Trypanosoma cruzi Tc00.1047053510687.120 H/ACA ribonucleoprotein complex subunit

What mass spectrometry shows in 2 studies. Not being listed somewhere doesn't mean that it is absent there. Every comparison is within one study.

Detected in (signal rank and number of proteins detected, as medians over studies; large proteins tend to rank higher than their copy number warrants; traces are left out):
- epimastigotes	no. 310 of 7500 (1 study)
- amastigotes	no. 440 of 4700 (1 study)
- trypomastigotes	no. 440 of 3400 (1 study)
- cultured cells	no. 1000 of 1900 (1 study)

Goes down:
- amastigote vs epimastigote stage — Trypanosoma cruzi CL Brener parasites — 1.8-fold (n=8)